**Pumilio RNA binding family member 1 (PUM1) in Chlorocebus sabaeus [A0A0D9S7Z5]**

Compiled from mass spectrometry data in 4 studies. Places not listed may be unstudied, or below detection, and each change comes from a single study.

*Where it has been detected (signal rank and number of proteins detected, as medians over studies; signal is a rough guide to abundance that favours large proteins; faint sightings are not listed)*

• Vero E6 cells — no. 1400 of 5100 (2 studies, 1400 to 1500)
• Vero E6 cells (Chlorocebus sabaeus with Severe acute respiratory syndrome coronavirus 2) — no. 1700 of 4400 (3 studies, 1600 to 1900)
• COS-7 cells — no. 2200 of 7900 (1 study)